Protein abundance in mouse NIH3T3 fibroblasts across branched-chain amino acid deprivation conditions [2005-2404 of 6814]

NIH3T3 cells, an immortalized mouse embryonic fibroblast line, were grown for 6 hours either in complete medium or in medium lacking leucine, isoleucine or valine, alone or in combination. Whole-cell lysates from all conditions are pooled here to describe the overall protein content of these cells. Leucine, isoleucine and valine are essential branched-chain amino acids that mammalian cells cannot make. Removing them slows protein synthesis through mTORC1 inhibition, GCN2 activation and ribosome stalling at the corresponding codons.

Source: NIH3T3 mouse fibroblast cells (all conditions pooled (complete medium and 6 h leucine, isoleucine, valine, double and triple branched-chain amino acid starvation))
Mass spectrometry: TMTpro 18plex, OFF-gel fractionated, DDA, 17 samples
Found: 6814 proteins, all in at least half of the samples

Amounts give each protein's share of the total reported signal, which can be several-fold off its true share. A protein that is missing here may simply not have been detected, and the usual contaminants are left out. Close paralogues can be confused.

2005. Gtf2f1 – General transcription factor IIF subunit 1: 86 ppm
2006. Plxna1 – Plexin-A1: 85 ppm
2007. Pgam5 – Serine/threonine-protein phosphatase PGAM5, mitochondrial: 85 ppm
2008. Suclg1 – Succinate--CoA ligase [ADP/GDP-forming] subunit alpha, mitochondrial: 85 ppm
2009. Camk2d – calcium/calmodulin-dependent protein kinase: 85 ppm
2010. Glmn – Glomulin: 85 ppm
2011. Clip2 – CAP-Gly domain-containing linker protein 2: 85 ppm
2012. Znrd2 – Protein ZNRD2: 85 ppm
2013. Mat2b – Methionine adenosyltransferase 2 subunit beta: 85 ppm
2014. Erlin2 – Erlin-2: 85 ppm
2015. Srp9 – Signal recognition particle 9 kDa protein: 85 ppm
2016. Hgh1 – Protein HGH1 homolog: 85 ppm
2017. Ube2i – SUMO-conjugating enzyme UBC9: 85 ppm
2018. Srp14 – Signal recognition particle 14 kDa protein: 85 ppm
2019. Arl1 – ADP-ribosylation factor-like protein 1: 84 ppm
2020. Rad21 – Double-strand-break repair protein rad21 homolog: 84 ppm
2021. Galnt7 – N-acetylgalactosaminyltransferase 7: 84 ppm
2022. Rfc1 – Replication factor C subunit 1: 84 ppm
2023. Washc2 – WASH complex subunit 2: 84 ppm
2024. Ripk1 – Receptor-interacting serine/threonine-protein kinase 1: 84 ppm
2025. Ppp4r1 – Serine/threonine-protein phosphatase 4 regulatory subunit 1: 84 ppm
2026. Llph – Protein LLP homolog: 84 ppm
2027. Ppwd1 – Peptidylprolyl isomerase domain and WD repeat-containing protein 1: 84 ppm
2028. Kcnab2 – Voltage-gated potassium channel subunit beta-2: 84 ppm
2029. Noc3l – Nucleolar complex protein 3 homolog: 84 ppm
2030. Dap3 – 28S ribosomal protein S29, mitochondrial: 83 ppm
2031. Sik3 – Serine/threonine-protein kinase SIK3: 83 ppm
2032. Steap2 – Metalloreductase STEAP2: 83 ppm
2033. Mon2 – Protein MON2 homolog: 83 ppm
2034. Cfap36 – Cilia- and flagella-associated protein 36: 83 ppm
2035. Stat6 – Signal transducer and transcription activator 6: 83 ppm
2036. Gga1 – ADP-ribosylation factor-binding protein GGA1: 83 ppm
2037. Gba1 – Lysosomal acid glucosylceramidase: 83 ppm
2038. Cpd – Carboxypeptidase D: 83 ppm
2039. Map2k2 – Dual-specificity mitogen-activated protein kinase kinase 2: 83 ppm
2040. Ncs1 – Neuronal calcium sensor 1: 83 ppm
2041. Wdr46 – WD repeat-containing protein 46: 83 ppm
2042. Ccnt1 – Cyclin-T1: 83 ppm
2043. Sin3a – Paired amphipathic helix protein Sin3a: 83 ppm
2044. Fads3 – Fatty acid desaturase 3: 83 ppm
2045. Mrps35 – Small ribosomal subunit protein mS35: 82 ppm
2046. Itprid2 – Protein ITPRID2: 82 ppm
2047. Apool – MICOS complex subunit Mic27: 82 ppm
2048. Pold1 – DNA polymerase delta catalytic subunit: 82 ppm
2049. Spats2 – Spermatogenesis-associated serine-rich protein 2: 82 ppm
2050. Ppp1cc – Serine/threonine-protein phosphatase PP1-gamma catalytic subunit: 82 ppm
2051. Slc29a1 – Equilibrative nucleoside transporter 1: 82 ppm
2052. Mcmbp – Mini-chromosome maintenance complex-binding protein: 82 ppm
2053. Acsl3 – Fatty acid CoA ligase Acsl3: 82 ppm
2054. Sh3pxd2a – SH3 and PX domain-containing protein 2A: 82 ppm
2055. Arpp19 – cAMP-regulated phosphoprotein 19: 82 ppm
2056. Ints3 – Integrator complex subunit 3: 82 ppm
2057. Sun1 – SUN domain-containing protein 1: 82 ppm
2058. Nipbl – Nipped-B-like protein: 82 ppm
2059. Dennd4c – DENN domain-containing protein 4C: 82 ppm
2060. Vamp2 – Vesicle-associated membrane protein 2: 82 ppm
2061. Pdia5 – Protein disulfide-isomerase A5: 81 ppm
2062. Rab3gap2 – Rab3 GTPase-activating protein non-catalytic subunit: 81 ppm
2063. Scp2 – Sterol carrier protein 2: 81 ppm
2064. Gnai3 – Guanine nucleotide-binding protein G(i) subunit alpha-3: 81 ppm
2065. Pdxk – Pyridoxal kinase: 81 ppm
2066. Asah1 – Acid ceramidase: 81 ppm
2067. Dhrs1 – Dehydrogenase/reductase SDR family member 1: 81 ppm
2068. Iscu – Iron-sulfur cluster assembly enzyme ISCU: 81 ppm
2069. Pea15 – Astrocytic phosphoprotein PEA-15: 81 ppm
2070. Rabgap1 – Rab GTPase-activating protein 1: 81 ppm
2071. Ubl5 – Ubiquitin-like protein 5: 81 ppm
2072. Rpl38 – Large ribosomal subunit protein eL38: 81 ppm
2073. Zranb2 – Zinc finger Ran-binding domain-containing protein 2: 81 ppm
2074. Dag1 – Dystroglycan 1: 81 ppm
2075. Pwp2 – Periodic tryptophan protein 2 homolog: 81 ppm
2076. Rexo4 – RNA exonuclease 4: 81 ppm
2077. Dido1 – Death-inducer obliterator 1: 81 ppm
2078. Atl2 – Atlastin-2: 81 ppm
2079. Rhob – Rho-related GTP-binding protein RhoB: 80 ppm
2080. Ddx54 – ATP-dependent RNA helicase DDX54: 80 ppm
2081. Map1s – Microtubule-associated protein 1S: 80 ppm
2082. Ankle2 – Ankyrin repeat and LEM domain-containing protein 2: 80 ppm
2083. Stag2 – Cohesin subunit SA: 80 ppm
2084. Osbpl3 – Oxysterol-binding protein: 80 ppm
2085. Cnot3 – CCR4-NOT transcription complex subunit 3: 80 ppm
2086. Lin7c – Protein lin-7 homolog C: 80 ppm
2087. Pnp – Purine nucleoside phosphorylase: 80 ppm
2088. Ahsa2 – Activator of 90 kDa heat shock protein ATPase homolog 2: 80 ppm
2089. Uqcrh – Cytochrome b-c1 complex subunit 6, mitochondrial: 80 ppm
2090. Hmmr – Hyaluronan mediated motility receptor: 80 ppm
2091. Phf3 – PHD finger protein 3: 80 ppm
2092. Lrrc40 – Leucine-rich repeat-containing protein 40: 79 ppm
2093. Decr1 – 2,4-dienoyl-CoA reductase [(3E)-enoyl-CoA-producing], mitochondrial: 79 ppm
2094. Etfdh – Electron transfer flavoprotein-ubiquinone oxidoreductase, mitochondrial: 79 ppm
2095. Vps25 – Vacuolar protein-sorting-associated protein 25: 79 ppm
2096. Atp5j2 – ATP synthase subunit f, mitochondrial: 79 ppm
2097. Tmed7 – Transmembrane p24-trafficking protein 7: 79 ppm
2098. Enoph1 – Enolase-phosphatase E1: 79 ppm
2099. Mob1a – MOB kinase activator 1A: 79 ppm
2100. Stk3 – non-specific serine/threonine protein kinase: 79 ppm
2101. Ube2m – NEDD8-conjugating enzyme Ubc12: 79 ppm
2102. Slc6a6 – Sodium- and chloride-dependent taurine transporter: 79 ppm
2103. Ubl4a – Ubiquitin-like protein 4A: 78 ppm
2104. Il6st – Interleukin-6 receptor subunit beta: 78 ppm
2105. Tbcc – Tubulin-specific chaperone C: 78 ppm
2106. Srrm1 – Serine/arginine repetitive matrix protein 1: 78 ppm
2107. Cav2 – Caveolin-2: 78 ppm
2108. Dazap1 – DAZ-associated protein 1: 78 ppm
2109. Psmg1 – Proteasome assembly chaperone 1: 78 ppm
2110. Relch – RAB11-binding protein RELCH: 78 ppm
2111. Lmf2 – Lipase maturation factor 2: 78 ppm
2112. Nup54 – Nuclear pore complex protein Nup54: 78 ppm
2113. Pex5 – Peroxisomal targeting signal 1 receptor: 78 ppm
2114. Sptlc2 – Serine palmitoyltransferase 2: 78 ppm
2115. Xrcc6 – X-ray repair cross-complementing protein 6: 78 ppm
2116. Irf2bp2 – Interferon regulatory factor 2-binding protein 2: 77 ppm
2117. Asap1 – Arf-GAP with SH3 domain, ANK repeat and PH domain-containing protein 1: 77 ppm
2118. Ssr1 – Translocon-associated protein subunit alpha: 77 ppm
2119. Sigmar1 – Sigma non-opioid intracellular receptor 1: 77 ppm
2120. Glrx5 – Glutaredoxin-related protein 5, mitochondrial: 77 ppm
2121. Gpatch8 – G patch domain-containing protein 8: 77 ppm
2122. Luc7l – Putative RNA-binding protein Luc7-like 1: 77 ppm
2123. Anp32a – Acidic leucine-rich nuclear phosphoprotein 32 family member A: 77 ppm
2124. Noc4l – Nucleolar complex protein 4 homolog: 77 ppm
2125. Ubfd1 – Ubiquitin domain-containing protein UBFD1: 77 ppm
2126. Lsm12 – Protein LSM12: 77 ppm
2127. Fkbp1a – Peptidyl-prolyl cis-trans isomerase FKBP1A: 77 ppm
2128. Gpx7 – Glutathione peroxidase 7: 77 ppm
2129. Mix23 – Protein MIX23: 77 ppm
2130. Mbd3 – Methyl-CpG-binding domain protein 3: 77 ppm
2131. Cd47 – Leukocyte surface antigen CD47: 77 ppm
2132. Rbm26 – RNA-binding protein 26: 77 ppm
2133. Col6a2 – Collagen alpha-2(VI) chain: 77 ppm
2134. Wdr5 – WD repeat-containing protein 5: 77 ppm
2135. Coa7 – Cytochrome c oxidase assembly factor 7: 77 ppm
2136. Thumpd3 – tRNA (guanine(6)-N(2))-methyltransferase THUMP3: 77 ppm
2137. Ptbp3 – Polypyrimidine tract-binding protein 3: 77 ppm
2138. Igbp1 – Immunoglobulin-binding protein 1: 77 ppm
2139. Faf2 – FAS-associated factor 2: 77 ppm
2140. Golga5 – Golgin subfamily A member 5: 76 ppm
2141. Tmsb4x – Thymosin beta-4: 76 ppm
2142. Jmjd6 – Bifunctional arginine demethylase and lysyl-hydroxylase JMJD6: 76 ppm
2143. Ap1m1 – AP-1 complex subunit mu-1: 76 ppm
2144. Csnk1d – Casein kinase I isoform delta: 76 ppm
2145. Ptgfrn – Prostaglandin F2 receptor negative regulator: 76 ppm
2146. Atp6v0a1 – V-type proton ATPase 116 kDa subunit a 1: 76 ppm
2147. Rbbp6 – E3 ubiquitin-protein ligase RBBP6: 76 ppm
2148. Col6a1 – Collagen alpha-1(VI) chain: 76 ppm
2149. Pacsin3 – Protein kinase C and casein kinase II substrate protein 3: 76 ppm
2150. Slirp – SRA stem-loop-interacting RNA-binding protein, mitochondrial: 76 ppm
2151. Stau1 – Double-stranded RNA-binding protein Staufen homolog 1: 76 ppm
2152. Ldhb – L-lactate dehydrogenase: 76 ppm
2153. Strn – Striatin: 76 ppm
2154. Abracl – Costars family protein ABRACL: 76 ppm
2155. Cmtr1 – Cap-specific mRNA (nucleoside-2'-O-)-methyltransferase 1: 76 ppm
2156. Pam16 – Mitochondrial import inner membrane translocase subunit TIM16: 76 ppm
2157. Cycs – Cytochrome c, somatic: 75 ppm
2158. Ppic – Peptidyl-prolyl cis-trans isomerase C: 75 ppm
2159. Snrpd1 – Small nuclear ribonucleoprotein Sm D1: 75 ppm
2160. Nt5c2 – Cytosolic purine 5'-nucleotidase: 75 ppm
2161. Sra1 – Steroid receptor RNA activator 1: 75 ppm
2162. Dctn3 – Dynactin subunit 3: 75 ppm
2163. Palm – Paralemmin-1: 75 ppm
2164. Tmlhe – Trimethyllysine dioxygenase, mitochondrial: 75 ppm
2165. Elp2 – Elongator complex protein 2: 75 ppm
2166. Lemd3 – Inner nuclear membrane protein Man1: 75 ppm
2167. Arl3 – ADP-ribosylation factor-like protein 3: 75 ppm
2168. Cbl – E3 ubiquitin-protein ligase CBL: 75 ppm
2169. Prkcd – Protein kinase C delta type: 75 ppm
2170. Skic3 – Superkiller complex protein 3: 75 ppm
2171. Prmt3 – Protein arginine N-methyltransferase 3: 75 ppm
2172. Arhgap17 – Rho GTPase-activating protein 17: 75 ppm
2173. Trmt5 – tRNA (guanine(37)-N(1))-methyltransferase: 74 ppm
2174. Zdhhc20 – Palmitoyltransferase ZDHHC20: 74 ppm
2175. Mrpl9 – 39S ribosomal protein L9, mitochondrial: 74 ppm
2176. Sel1l – Protein sel-1 homolog 1: 74 ppm
2177. Dhps – Deoxyhypusine synthase: 74 ppm
2178. Dync1li2 – Cytoplasmic dynein 1 light intermediate chain 2: 74 ppm
2179. Emc7 – Endoplasmic reticulum membrane protein complex subunit 7: 74 ppm
2180. Cdc27 – Cell division cycle protein 27 homolog: 74 ppm
2181. Ociad1 – OCIA domain-containing protein 1: 74 ppm
2182. Cdk7 – Cyclin-dependent kinase 7: 74 ppm
2183. Armc6 – Armadillo repeat-containing protein 6: 74 ppm
2184. Rtf1 – RNA polymerase-associated protein RTF1 homolog: 74 ppm
2185. Mrpl49 – Large ribosomal subunit protein mL49: 73 ppm
2186. Gdi1 – Rab GDP dissociation inhibitor alpha: 73 ppm
2187. Polr1c – DNA-directed RNA polymerases I and III subunit RPAC1: 73 ppm
2188. Dhrs4 – Dehydrogenase/reductase SDR family member 4: 73 ppm
2189. Cnpy4 – Protein canopy homolog 4: 73 ppm
2190. Timm8a1 – Mitochondrial import inner membrane translocase subunit Tim8 A: 73 ppm
2191. Itsn2 – Intersectin-2: 73 ppm
2192. Ltn1 – E3 ubiquitin-protein ligase listerin: 73 ppm
2193. Fam210a – Protein FAM210A: 73 ppm
2194. Ubqln4 – Ubiquilin-4: 73 ppm
2195. Grsf1 – G-rich sequence factor 1: 73 ppm
2196. Nhp2 – H/ACA ribonucleoprotein complex subunit 2: 73 ppm
2197. Sec14l1 – SEC14-like protein 1: 73 ppm
2198. Wdr74 – WD repeat-containing protein 74: 73 ppm
2199. Sms – Spermine synthase: 73 ppm
2200. Eif2b2 – Translation initiation factor eIF2B subunit beta: 73 ppm
2201. Mrps27 – Small ribosomal subunit protein mS27: 73 ppm
2202. Knop1 – Lysine-rich nucleolar protein 1: 73 ppm
2203. Hypk – Huntingtin-interacting protein K: 73 ppm
2204. Nceh1 – Neutral cholesterol ester hydrolase 1: 72 ppm
2205. Brk1 – Protein BRICK1: 72 ppm
2206. Twf2 – Twinfilin-2: 72 ppm
2207. Dr1 – Protein Dr1: 72 ppm
2208. Taok1 – Serine/threonine-protein kinase TAO1: 72 ppm
2209. Tnfrsf10b – Tumor necrosis factor receptor superfamily member 10B: 72 ppm
2210. Ethe1 – Persulfide dioxygenase ETHE1, mitochondrial: 72 ppm
2211. Abcf3 – ATP-binding cassette sub-family F member 3: 72 ppm
2212. Slc7a5 – Large neutral amino acids transporter small subunit 1: 72 ppm
2213. Peak1 – Inactive tyrosine-protein kinase PEAK1: 72 ppm
2214. Timp2 – Metalloproteinase inhibitor 2: 72 ppm
2215. Ascc3 – Activating signal cointegrator 1 complex subunit 3: 72 ppm
2216. Tubg1 – Tubulin gamma-1 chain: 72 ppm
2217. Wdr26 – WD repeat-containing protein 26: 72 ppm
2218. Gpaa1 – GPI-anchor transamidase component GPAA1: 72 ppm
2219. Gak – Cyclin-G-associated kinase: 72 ppm
2220. Rraga – Ras-related GTP-binding protein A: 72 ppm
2221. Creld2 – Protein disulfide isomerase Creld2: 72 ppm
2222. Rab3ip – Rab-3A-interacting protein: 72 ppm
2223. Oxsr1 – Serine/threonine-protein kinase OSR1: 71 ppm
2224. Nup58 – Nucleoporin p58/p45: 71 ppm
2225. Znf207 – BUB3-interacting and GLEBS motif-containing protein ZNF207: 71 ppm
2226. Elp3 – Elongator complex protein 3: 71 ppm
2227. Rufy1 – RUN and FYVE domain-containing protein 1: 71 ppm
2228. Ttc4 – Tetratricopeptide repeat protein 4: 71 ppm
2229. Usp4 – Ubiquitin carboxyl-terminal hydrolase: 71 ppm
2230. Hmgn3 – High mobility group nucleosome-binding domain-containing protein 3: 71 ppm
2231. Mrps30 – Large ribosomal subunit protein mL65: 71 ppm
2232. Hdgfl3 – Hepatoma-derived growth factor-related protein 3: 71 ppm
2233. Arfgap3 – ADP-ribosylation factor GTPase-activating protein 3: 71 ppm
2234. Golm1 – Golgi membrane protein 1: 71 ppm
2235. Nif3l1 – NIF3-like protein 1: 71 ppm
2236. Ube3c – Ubiquitin-protein ligase E3C: 71 ppm
2237. Golph3 – Golgi phosphoprotein 3: 70 ppm
2238. Rab9a – Ras-related protein Rab-9A: 70 ppm
2239. Washc4 – WASH complex subunit 4: 70 ppm
2240. Prkar2a – cAMP-dependent protein kinase type II-alpha regulatory subunit: 70 ppm
2241. Nmt2 – Glycylpeptide N-tetradecanoyltransferase 2: 70 ppm
2242. Stat5b – Signal transducer and activator of transcription 5B: 70 ppm
2243. Chmp5 – Charged multivesicular body protein 5: 70 ppm
2244. Pde12 – 2',5'-phosphodiesterase 12: 70 ppm
2245. Smpd4 – Sphingomyelin phosphodiesterase 4: 70 ppm
2246. Rab21 – Ras-related protein Rab-21: 70 ppm
2247. Mrpl1 – Large ribosomal subunit protein uL1m: 70 ppm
2248. Trrap – Transformation/transcription domain-associated protein: 70 ppm
2249. Dnaja3 – DnaJ homolog subfamily A member 3, mitochondrial: 70 ppm
2250. Atp6ap1 – V-type proton ATPase subunit S1: 70 ppm
2251. Clpp – ATP-dependent Clp protease proteolytic subunit, mitochondrial: 70 ppm
2252. Gng12 – Guanine nucleotide-binding protein subunit gamma: 70 ppm
2253. Gabarap – Gamma-aminobutyric acid receptor-associated protein: 70 ppm
2254. Angptl2 – Angiopoietin-related protein 2: 70 ppm
2255. Slmap – Sarcolemmal membrane-associated protein: 70 ppm
2256. Ccnb1 – G2/mitotic-specific cyclin-B1: 69 ppm
2257. Rdh11 – Retinol dehydrogenase 11: 69 ppm
2258. Ric8a – Chaperone Ric-8A: 69 ppm
2259. Cux1 – Homeobox protein cut-like: 69 ppm
2260. Uggt2 – UDP-glucose glycoprotein glucosyltransferase 2: 69 ppm
2261. Fryl – FRY-like transcription coactivator: 69 ppm
2262. Znf830 – Zinc finger protein 830: 69 ppm
2263. Eif2b5 – Translation initiation factor eIF2B subunit epsilon: 69 ppm
2264. Ptp4a2 – Protein tyrosine phosphatase type IVA 2: 69 ppm
2265. Bcl2l13 – Bcl-2-like protein 13: 69 ppm
2266. Bcap29 – B-cell receptor-associated protein 29: 69 ppm
2267. Wdr82 – WD repeat-containing protein 82: 69 ppm
2268. Gk – Glycerol kinase: 69 ppm
2269. Nop53 – Ribosome biogenesis protein NOP53: 69 ppm
2270. Chka – Choline kinase alpha: 69 ppm
2271. Map7d1 – MAP7 domain-containing protein 1: 69 ppm
2272. Aebp1 – Adipocyte enhancer-binding protein 1: 69 ppm
2273. Lig3 – DNA ligase: 69 ppm
2274. Smarcb1 – SWI/SNF-related matrix-associated actin-dependent regulator of chromatin subfamily B member 1: 69 ppm
2275. Mrps34 – Small ribosomal subunit protein mS34: 69 ppm
2276. Lrrc8c – Volume-regulated anion channel subunit LRRC8C: 69 ppm
2277. Sf3b4 – Splicing factor 3B subunit 4: 69 ppm
2278. Rpl29 – Large ribosomal subunit protein eL29: 69 ppm
2279. Gatd3 – Glutamine amidotransferase-like class 1 domain-containing protein 3, mitochondrial: 69 ppm
2280. Tex10 – Testis-expressed protein 10: 68 ppm
2281. Jun – Transcription factor Jun: 68 ppm
2282. Mrtfb – Megakaryoblastic leukemia 2 isoform 3: 68 ppm
2283. Morc2a – ATPase MORC2A: 68 ppm
2284. Hmga1 – High mobility group protein HMG-I/HMG-Y: 68 ppm
2285. Xrn1 – 5'-3' exoribonuclease 1: 68 ppm
2286. Edf1 – Endothelial differentiation-related factor 1: 68 ppm
2287. Dcaf13 – DDB1- and CUL4-associated factor 13: 68 ppm
2288. Wdr70 – WD repeat-containing protein 70: 68 ppm
2289. Cnpy2 – Protein canopy homolog 2: 67 ppm
2290. Mre11 – Double-strand break repair protein MRE11: 67 ppm
2291. Arf5 – ADP-ribosylation factor 5: 67 ppm
2292. Grwd1 – Glutamate-rich WD repeat-containing protein 1: 67 ppm
2293. Rcl1 – RNA 3'-terminal phosphate cyclase-like protein: 67 ppm
2294. Plk1 – Serine/threonine-protein kinase PLK1: 67 ppm
2295. Ccdc9 – Coiled-coil domain-containing protein 9: 67 ppm
2296. Nle1 – Notchless protein homolog 1: 67 ppm
2297. Rfc4 – Replication factor C subunit 4: 67 ppm
2298. Ndc80 – Kinetochore protein NDC80 homolog: 66 ppm
2299. Cks2 – Cyclin-dependent kinases regulatory subunit 2: 66 ppm
2300. Ergic3 – Endoplasmic reticulum-Golgi intermediate compartment protein 3: 66 ppm
2301. Ppp1ca – Serine/threonine-protein phosphatase PP1-alpha catalytic subunit: 66 ppm
2302. Osbpl11 – Oxysterol-binding protein-related protein 11: 66 ppm
2303. Mcub – Calcium uniporter regulatory subunit MCUb, mitochondrial: 66 ppm
2304. Nubp2 – Cytosolic Fe-S cluster assembly factor NUBP2: 66 ppm
2305. Thoc2 – THO complex subunit 2: 66 ppm
2306. Wdr18 – WD repeat-containing protein 18: 66 ppm
2307. Grk2 – Beta-adrenergic receptor kinase 1: 66 ppm
2308. Alg5 – Dolichyl-phosphate beta-glucosyltransferase: 66 ppm
2309. H2ac15 – Histone H2A type 1-K: 66 ppm
2310. Pycr3 – Pyrroline-5-carboxylate reductase 3: 66 ppm
2311. Nit2 – Omega-amidase NIT2: 66 ppm
2312. Bpnt1 – 3'(2'),5'-bisphosphate nucleotidase 1: 66 ppm
2313. Odr4 – Protein odr-4 homolog: 66 ppm
2314. Mtx1 – Metaxin: 66 ppm
2315. Hexa – Beta-hexosaminidase subunit alpha: 66 ppm
2316. Ube2h – Ubiquitin-conjugating enzyme E2 H: 66 ppm
2317. Trim25 – E3 ubiquitin/ISG15 ligase TRIM25: 66 ppm
2318. Bri3bp – BRI3-binding protein: 65 ppm
2319. Stat1 – Signal transducer and activator of transcription: 65 ppm
2320. Ppih – Peptidyl-prolyl cis-trans isomerase H: 65 ppm
2321. Cyb5r1 – NADH-cytochrome b5 reductase 1: 65 ppm
2322. Mmut – Methylmalonyl-CoA mutase, mitochondrial: 65 ppm
2323. Cul4a – Cullin-4A: 65 ppm
2324. Ptrh1 – Probable peptidyl-tRNA hydrolase: 65 ppm
2325. Sdf2l1 – Stromal cell-derived factor 2-like protein 1: 65 ppm
2326. Usp19 – Ubiquitin carboxyl-terminal hydrolase 19: 65 ppm
2327. Hip1 – Huntingtin-interacting protein 1: 65 ppm
2328. Copg2 – Coatomer subunit gamma-2: 65 ppm
2329. Rpl22l1 – Ribosomal protein eL22-like 1: 65 ppm
2330. Rab11fip5 – Rab11 family-interacting protein 5: 65 ppm
2331. Rnf40 – E3 ubiquitin protein ligase: 65 ppm
2332. Larp4b – La-related protein 4B: 65 ppm
2333. Phactr4 – Phosphatase and actin regulator 4: 65 ppm
2334. Skic2 – Superkiller complex protein 2: 65 ppm
2335. Nme1 – Nucleoside diphosphate kinase A: 65 ppm
2336. Smad4 – Mothers against decapentaplegic homolog 4: 65 ppm
2337. Pdhx – Pyruvate dehydrogenase protein X component, mitochondrial: 65 ppm
2338. Nrp2 – Neuropilin-2: 65 ppm
2339. Tulp3 – Tubby-related protein 3: 65 ppm
2340. Nid1 – Nidogen-1: 65 ppm
2341. Arhgef7 – Rho guanine nucleotide exchange factor 7: 65 ppm
2342. Pdcd10 – Programmed cell death protein 10: 65 ppm
2343. Ppil1 – Peptidyl-prolyl cis-trans isomerase-like 1: 65 ppm
2344. Ubxn7 – UBX domain-containing protein 7: 65 ppm
2345. Dhx38 – RNA helicase: 65 ppm
2346. Tacc1 – Transforming acidic coiled-coil-containing protein 1: 64 ppm
2347. Rab32 – Ras-related protein Rab-32: 64 ppm
2348. Necap2 – Adaptin ear-binding coat-associated protein 2: 64 ppm
2349. Fam91a1 – Protein FAM91A1: 64 ppm
2350. Snx30 – Sorting nexin-30: 64 ppm
2351. Raph1 – Ras association (RalGDS/AF-6) and pleckstrin homology domains 1: 64 ppm
2352. Pdk3 – [Pyruvate dehydrogenase (acetyl-transferring)] kinase isozyme 3, mitochondrial: 64 ppm
2353. Mapre2 – Microtubule-associated protein RP/EB family member 2: 64 ppm
2354. Washc1 – WASH complex subunit 1: 64 ppm
2355. Lsm14a – Protein LSM14 homolog A: 64 ppm
2356. Lrrfip2 – Leucine-rich repeat flightless-interacting protein 2: 64 ppm
2357. Uba5 – Ubiquitin-like modifier-activating enzyme 5: 64 ppm
2358. Use1 – Vesicle transport protein USE1: 63 ppm
2359. Abt1 – Activator of basal transcription 1: 63 ppm
2360. Gtf2e2 – General transcription factor IIE subunit 2: 63 ppm
2361. Csnk1a1 – Casein kinase I isoform alpha: 63 ppm
2362. Pelp1 – Proline-, glutamic acid- and leucine-rich protein 1: 63 ppm
2363. Tfip11 – Tuftelin-interacting protein 11: 63 ppm
2364. Stoml2 – Stomatin-like protein 2, mitochondrial: 63 ppm
2365. Rprd1b – Regulation of nuclear pre-mRNA domain-containing protein 1B: 63 ppm
2366. Bptf – Bromodomain PHD finger transcription factor: 63 ppm
2367. Spag5 – Sperm-associated antigen 5: 63 ppm
2368. Cstb – Cystatin-B: 63 ppm
2369. Vcan – Versican core protein: 63 ppm
2370. Q91V76 – Ester hydrolase C11orf54 homolog: 63 ppm
2371. Ubxn4 – UBX domain-containing protein 4: 63 ppm
2372. Erbin – Erbin: 63 ppm
2373. Grb14 – Growth factor receptor-bound protein 14: 63 ppm
2374. Ppp1r10 – Serine/threonine-protein phosphatase 1 regulatory subunit 10: 63 ppm
2375. Prkrip1 – PRKR-interacting protein 1: 63 ppm
2376. Cd9 – CD9 antigen: 63 ppm
2377. Utp3 – Something about silencing protein 10: 62 ppm
2378. Suz12 – Polycomb protein Suz12: 62 ppm
2379. Cers5 – Ceramide synthase 5: 62 ppm
2380. Rala – Ras-related protein Ral-A: 62 ppm
2381. Slc20a1 – Sodium-dependent phosphate transporter 1: 62 ppm
2382. Fto – Alpha-ketoglutarate-dependent dioxygenase FTO: 62 ppm
2383. Prrc1 – Protein PRRC1: 62 ppm
2384. Nt5c – 5'(3')-deoxyribonucleotidase, cytosolic type: 62 ppm
2385. Exoc3 – Exocyst complex component 3: 62 ppm
2386. Guk1 – Guanylate kinase: 62 ppm
2387. Sec24b – Sec24-related gene family, member B (S. cerevisiae): 62 ppm
2388. Ist1 – IST1 homolog: 62 ppm
2389. Znf706 – Zinc finger protein 706: 62 ppm
2390. Bola2 – BolA-like protein 2: 62 ppm
2391. Usp8 – Ubiquitin carboxyl-terminal hydrolase 8: 62 ppm
2392. Syne3 – Nesprin-3: 62 ppm
2393. Vps13c – Intermembrane lipid transfer protein VPS13C: 62 ppm
2394. Copz1 – Coatomer subunit zeta-1: 62 ppm
2395. Acp1 – Low molecular weight phosphotyrosine protein phosphatase: 62 ppm
2396. Coil – Coilin: 62 ppm
2397. Srsf9 – Serine/arginine-rich splicing factor 9: 62 ppm
2398. Nt5c3a – Cytosolic 5'-nucleotidase 3A: 62 ppm
2399. Stim1 – Stromal interaction molecule 1: 62 ppm
2400. Fnbp1l – Formin-binding protein 1-like: 62 ppm
2401. Scaf8 – SR-related and CTD-associated factor 8: 61 ppm
2402. Rbm6 – RNA-binding motif protein 6: 61 ppm
2403. Dcaf1 – DDB1- and CUL4-associated factor 1: 61 ppm
2404. Cit – Citron Rho-interacting kinase: 61 ppm